# nrdA – Ribonucleoside-diphosphate reductase in Pseudomonas putida [Q88NM8]

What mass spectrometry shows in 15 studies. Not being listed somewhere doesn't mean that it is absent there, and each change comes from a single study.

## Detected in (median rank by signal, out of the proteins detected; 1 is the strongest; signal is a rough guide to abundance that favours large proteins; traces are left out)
cultured cells; #120 of 2000 (14 studies, middle half 79 to 180)

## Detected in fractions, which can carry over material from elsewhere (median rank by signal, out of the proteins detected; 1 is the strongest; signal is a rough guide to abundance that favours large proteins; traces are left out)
cultured cells, membranes; #190 of 2400 (1 study)

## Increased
2-aminoethylphosphonate as sole phosphorus source vs low phosphate — membrane-enriched fraction of cultured Pseudomonas putida BIRD-1 ΔaepXVW mutant cells — 4× (n=3)
isoprenol vs no isoprenol — Pseudomonas putida KT2440 strain HGL0638 cultured in M9 glucose medium — 1.7× (n=3)

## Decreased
gacA deletion vs parent strain — engineered Pseudomonas putida KT2440 strain 2162 cells — 1.6× (n=4)
24 h vs 8 h in deepwell plates — Pseudomonas putida KT2440 engineered strain 2595 — 1.7× (n=3)
48 h vs 8 h in deepwell plates — Pseudomonas putida KT2440 engineered strain 2595 — 1.5× (n=3)
48 h vs 8 h in tubes — Pseudomonas putida KT2440 engineered strain 2595 — 2× (n=3)
CRISPRi PP_0368+PP_0751+PP_0812+PP_0815 vs control strain — Pseudomonas putida KT2440 CRISPRi strains engineered for isoprenol production — 1.5× (n=3)
CRISPRi PP_0368+PP_0751+PP_0812 vs control strain — Pseudomonas putida KT2440 CRISPRi strains engineered for isoprenol production — 1.5× (n=3)
CRISPRi PP_0368+PP_0812+PP_0813+PP_0815 vs control strain — Pseudomonas putida KT2440 CRISPRi strains engineered for isoprenol production — 1.7× (n=3)
CRISPRi PP_0368+PP_0812+PP_0815+PP_2136 vs control strain — Pseudomonas putida KT2440 CRISPRi strains engineered for isoprenol production — 1.7× (n=3); this study has 2 more such comparisons